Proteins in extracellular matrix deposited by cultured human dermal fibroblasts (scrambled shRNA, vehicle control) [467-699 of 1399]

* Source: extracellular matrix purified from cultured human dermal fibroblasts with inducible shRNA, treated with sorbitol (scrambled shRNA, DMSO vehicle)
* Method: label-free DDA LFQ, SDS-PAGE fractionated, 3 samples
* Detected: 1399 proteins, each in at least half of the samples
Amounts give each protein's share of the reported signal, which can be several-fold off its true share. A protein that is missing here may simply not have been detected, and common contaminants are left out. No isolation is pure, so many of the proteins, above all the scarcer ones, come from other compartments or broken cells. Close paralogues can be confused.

Rank,Gene name,Share (ppm),Seen in,Annotated in
467,PDGFRB,180,3/3,cell membrane and cytoplasmic vesicle
468,CAPN5,180,3/3,
469,ILF3,180,3/3,nucleus and nucleolus
470,RPL10,180,3/3,cytoplasm
471,HNRNPA1/HNRNPA1L2,180,3/3,nucleus and cytoplasm
472,SPCS2,180,3/3,endoplasmic reticulum
473,TMPO,180,3/3,nucleus and chromosome
474,TMX2,180,3/3,endoplasmic reticulum and mitochondrion
475,ACLY,180,3/3,cytoplasm and cytosol
476,RPL26,180,3/3,cytoplasm
477,SAMM50,180,3/3,mitochondrion and cytoplasm
478,VASN,180,3/3,membrane and secreted
479,TMED7,180,3/3,endoplasmic reticulum and Golgi
480,GNAS,180,3/3,cell membrane and apical cell membrane
481,STT3B,170,3/3,endoplasmic reticulum
482,STAT1,170,3/3,cytoplasm and nucleus
483,EEF2,170,3/3,cytoplasm and nucleus
484,CCT3,170,3/3,cytoplasm
485,SLC12A4,170,3/3,cell membrane
486,ACAD9,170,3/3,mitochondrion
487,MT-CO3,170,2/3,mitochondrion
488,SLC38A2,170,3/3,cell membrane
489,RPS10/RPS10P5,170,3/3,cytoplasm and nucleus
490,NDUFC2/NDUFC2-KCTD14,170,2/3,mitochondrion
491,SEPTIN7,170,3/3,cytoplasm and chromosome
492,KRAS,170,3/3,cell membrane and endomembrane system
493,DAP3,170,3/3,mitochondrion
494,MT-ND2,170,2/3,mitochondrion
495,ABCC1,170,3/3,cell membrane and basolateral cell membrane
496,TNXB,170,3/3,secreted and extracellular space
497,LOXL2,170,3/3,secreted and extracellular space
498,ISLR,170,3/3,secreted
499,SPTAN1,170,3/3,cytoplasm and cytoskeleton
500,MRPS34,170,2/3,mitochondrion
501,CDH13,170,3/3,cell membrane and cytoplasm
502,P4HB,170,3/3,endoplasmic reticulum and melanosome
503,PRDX3,170,3/3,mitochondrion and cytoplasm
504,EIF5A/EIF5AL1,170,3/3,cytoplasm and nucleus
505,COL4A1,170,3/3,secreted and extracellular space
506,KDELR3,160,2/3,endoplasmic reticulum and Golgi
507,FTH1,160,3/3,cytoplasm and lysosome
508,IFIT3,160,3/3,cytoplasm and mitochondrion
509,KIDINS220,160,3/3,membrane and late endosome
510,RPL5,160,3/3,cytoplasm and nucleus
511,TAGLN,160,3/3,cytoplasm
512,PCBP2,160,3/3,nucleus and cytoplasm
513,AIFM1,160,3/3,mitochondrion and cytoplasm
514,COPA,160,3/3,cytoplasm and Golgi
515,TNPO1,160,3/3,cytoplasm and nucleus
516,SNTB2,160,3/3,membrane and cytoplasmic vesicle
517,RPL27A,160,2/3,cytoplasm
518,RAB5B,160,3/3,cell membrane and early endosome membrane
519,BAG2,160,3/3,
520,GPX8,160,3/3,membrane
521,CDC42,160,3/3,cell membrane and cytoplasm
522,SNAP23,160,3/3,cell membrane and synapse
523,SDHA,150,3/3,mitochondrion
524,FAT1,150,3/3,cell membrane and nucleus
525,DNASE1L1,150,3/3,endoplasmic reticulum
526,EIF4A3,150,3/3,nucleus and cytoplasm
527,MCU,150,3/3,mitochondrion
528,NPC1,150,3/3,late endosome membrane and lysosome
529,CHP1,150,3/3,nucleus and cytoplasm
530,PABPC1/PABPC3,150,3/3,cytoplasm and stress granule
531,SLC25A12,150,3/3,mitochondrion
532,RPS8,150,3/3,cytoplasm and membrane
533,HSP90AA1,150,3/3,nucleus and cytoplasm
534,RPS2,150,3/3,cytoplasm and nucleus
535,MSN,150,3/3,cell membrane and cytoplasm
536,RPL13,150,3/3,cytoplasm
537,RMND1,150,3/3,mitochondrion
538,CAPZB,140,3/3,cytoplasm and cytoskeleton
539,TUBB6,140,3/3,cytoplasm and cytoskeleton
540,PTGES,140,3/3,membrane and cytoplasm
541,TMED5,140,3/3,endoplasmic reticulum and Golgi
542,HSD17B11,140,3/3,endoplasmic reticulum and lipid droplet
543,LRRC15,140,3/3,cell membrane
544,NDUFA8,140,3/3,mitochondrion
545,CTSK,140,2/3,lysosome and secreted
546,LEMD2,140,3/3,nucleus and cytoplasm
547,NDUFB4,140,3/3,mitochondrion
548,BST2,140,3/3,Golgi and cell membrane
549,SCRIB,140,3/3,cell membrane and cell junction
550,MMP14,140,3/3,cell membrane and melanosome
551,RHOG,140,3/3,cell membrane
552,COL5A2,140,3/3,secreted and extracellular space
553,ATP2C1,140,3/3,Golgi
554,LONP1,140,3/3,mitochondrion
555,RPS20,140,2/3,cytoplasm
556,FAP,140,3/3,cell surface and cell membrane
557,SEC61B,140,2/3,endoplasmic reticulum
558,RPL7,140,3/3,cytoplasm
559,EMD,140,3/3,nucleus
560,PRPF8,140,3/3,nucleus
561,MRPS9,140,3/3,mitochondrion
562,TUBB3,140,3/3,cytoplasm and cytoskeleton
563,CTNNB1,140,3/3,cytoplasm and nucleus
564,STEAP1,130,3/3,endosome membrane and cell membrane
565,TRPV2,130,3/3,cell membrane and cytoplasm
566,RPL10A,130,3/3,cytoplasm
567,TFPI2,130,2/3,secreted
568,PTCD3,130,3/3,mitochondrion
569,PDHA1,130,3/3,mitochondrion
570,KRT7,130,3/3,cytoplasm
571,NRM,130,2/3,nucleus
572,RAB21,130,3/3,endoplasmic reticulum and Golgi
573,MOGS,130,3/3,endoplasmic reticulum
574,OSTC,130,3/3,endoplasmic reticulum and membrane
575,TIMM23/TIMM23B,130,2/3,mitochondrion
576,BGN,130,3/3,secreted and extracellular space
577,AFG3L2,130,3/3,mitochondrion
578,PTDSS1,130,2/3,endoplasmic reticulum
579,HNRNPL,130,3/3,nucleus and nucleoplasm
580,RMDN3,130,3/3,mitochondrion and cytoplasm
581,MAGT1,130,3/3,cell membrane and endoplasmic reticulum
582,NCL,130,3/3,nucleus and nucleolus
583,CALCOCO1,130,3/3,cytoplasm and nucleus
584,EMC1,130,3/3,endoplasmic reticulum
585,LAMP1,130,3/3,lysosome and endosome membrane
586,EEF1D,130,3/3,nucleus
587,CAP1,130,3/3,cell membrane
588,SLC16A1,130,3/3,cell membrane and basolateral cell membrane
589,SLTM,130,3/3,nucleus
590,GK/GK3,130,3/3,mitochondrion and nucleus
591,PRKAR1A,130,3/3,cell membrane
592,RAB9A,120,3/3,cell membrane and endoplasmic reticulum
593,DDX21,120,3/3,nucleus and nucleolus
594,POR,120,3/3,endoplasmic reticulum
595,DNAJC11,120,3/3,mitochondrion
596,SLC16A7,120,3/3,cell membrane and basolateral cell membrane
597,AHNAK,120,3/3,nucleus
598,RAB5A,120,3/3,cell membrane and early endosome membrane
599,FLNB,120,3/3,cytoplasm and cell cortex
600,ABCC4,120,3/3,basolateral cell membrane and apical cell membrane
601,TPI1,120,3/3,cytoplasm
602,CYB5R1,120,3/3,membrane
603,YBX1,120,3/3,cytoplasm and nucleus
604,QARS1,120,3/3,cytoplasm and cytosol
605,MAVS,120,3/3,mitochondrion and peroxisome
606,GPD2,120,3/3,mitochondrion
607,SPTBN1,120,3/3,cytoplasm and cytoskeleton
608,MRPL39,120,3/3,mitochondrion
609,ATP13A1,120,3/3,endoplasmic reticulum
610,GOLGB1,120,3/3,Golgi
611,FTL,120,2/3,cytoplasmic vesicle and autophagosome
612,SNRPD3,120,3/3,cytoplasm and cytosol
613,HNRNPH1,120,3/3,nucleus and nucleoplasm
614,SDHB,120,3/3,mitochondrion
615,LDHA,120,3/3,cytoplasm
616,FKBP11,120,3/3,membrane
617,TFRC,120,3/3,cell membrane and melanosome
618,SLC12A2,120,3/3,basolateral cell membrane
619,MT-ND1,120,3/3,mitochondrion
620,STX4,120,3/3,cell membrane and cell projection
621,KPNB1,120,3/3,cytoplasm and nucleus
622,MYL9,110,2/3,cytoplasm and cytoskeleton
623,ENG,110,3/3,cell membrane
624,S100A6,110,2/3,nucleus and cytoplasm
625,APOOL,110,3/3,mitochondrion
626,CCT7,110,3/3,cytoplasm
627,SDC3,110,3/3,cell membrane
628,SMC3,110,3/3,nucleus and chromosome
629,GNA13,110,3/3,cell membrane and melanosome
630,ITGA5,110,3/3,cell membrane and cell junction
631,HK1,110,3/3,mitochondrion and cytoplasm
632,MRPS27,110,3/3,cytoplasm and mitochondrion
633,MYBBP1A,110,3/3,cytoplasm and nucleus
634,WDR1,110,3/3,cytoplasm and cytoskeleton
635,CCT6A,110,3/3,cytoplasm
636,LGALS3,110,3/3,cytoplasm and nucleus
637,PRKACA,110,3/3,cytoplasm and cell membrane
638,COL11A1,110,3/3,secreted and extracellular space
639,EHD3,110,3/3,recycling endosome membrane and cell membrane
640,ARL8A,110,3/3,late endosome membrane and lysosome
641,TOP2B,110,3/3,nucleus and nucleolus
642,EHD2,110,3/3,cell membrane and membrane
643,SVIL,110,3/3,cell membrane and cytoplasm
644,RPL7A,110,3/3,cytoplasm
645,SMC1A,110,3/3,nucleus and chromosome
646,ATP5ME,110,3/3,mitochondrion
647,MLEC,110,3/3,endoplasmic reticulum
648,MYO5A,110,3/3,
649,WNT5A,110,3/3,secreted and extracellular space
650,ASPH,110,3/3,endoplasmic reticulum and sarcoplasmic reticulum membrane
651,RPS28,110,3/3,cytoplasm and cytosol
652,RPLP2,110,3/3,
653,WFS1,110,3/3,endoplasmic reticulum and cytoplasmic vesicle
654,PRDX1,110,3/3,cytoplasm and melanosome
655,TM9SF3,100,2/3,membrane
656,SLC9A1,100,2/3,cell membrane and basolateral cell membrane
657,RAB8B,100,3/3,cell membrane and cytoplasmic vesicle
658,ATP11C,100,3/3,cell membrane and endoplasmic reticulum
659,PLAU,100,3/3,secreted
660,CKB,100,2/3,cytoplasm and cytosol
661,GANAB,100,3/3,endoplasmic reticulum and Golgi
662,TAP2,100,3/3,endoplasmic reticulum
663,CAVIN2,100,3/3,cytoplasm and cytosol
664,SUN1,100,3/3,nucleus
665,MRPL11,100,3/3,mitochondrion
666,CCT2,100,3/3,cytoplasm
667,LGALS8,100,3/3,cytoplasmic vesicle and cytoplasm
668,RFTN1,100,3/3,cell membrane and cytoplasm
669,YME1L1,100,3/3,mitochondrion
670,CCDC47,100,3/3,endoplasmic reticulum and rough endoplasmic reticulum membrane
671,KIRREL1,100,3/3,cell membrane
672,EBNA1BP2,98,3/3,nucleus and nucleolus
673,CDC5L,98,3/3,nucleus and cytoplasm
674,DPYSL2,98,3/3,cytoplasm and cytosol
675,ADAMTSL1,98,3/3,secreted and extracellular space
676,PPP2R1A,98,3/3,cytoplasm and nucleus
677,GOLT1B,98,3/3,Golgi
678,EEF1G,98,3/3,
679,FSCN1,97,3/3,cytoplasm and cytosol
680,HNRNPA0,97,2/3,nucleus
681,ECM1,97,3/3,secreted and extracellular space
682,ATP2B1,97,3/3,cell membrane and basolateral cell membrane
683,RTN4,96,3/3,endoplasmic reticulum and cell membrane
684,GPC6,96,3/3,cell membrane and secreted
685,MRPS22,96,3/3,mitochondrion
686,CRYAB,96,2/3,cytoplasm and nucleus
687,PPP1R9B,95,3/3,cytoplasm and cytoskeleton
688,SCFD1,95,3/3,cytoplasm and endoplasmic reticulum
689,OSBPL8,95,3/3,endoplasmic reticulum and nucleus
690,SURF4,95,3/3,endoplasmic reticulum and Golgi
691,PLS3,94,3/3,cytoplasm
692,TMED1,94,3/3,cell membrane and endoplasmic reticulum
693,HMGB1/HMGB1P1,94,2/3,nucleus and chromosome
694,CTNNA1,94,3/3,cytoplasm and cytoskeleton
695,MRPL23,92,3/3,mitochondrion
696,MFSD10,92,3/3,nucleus and cell membrane
697,EPHA2,92,3/3,cell membrane and cell projection
698,ADAMTS4,92,3/3,secreted and extracellular space
699,EEF1B2,91,3/3,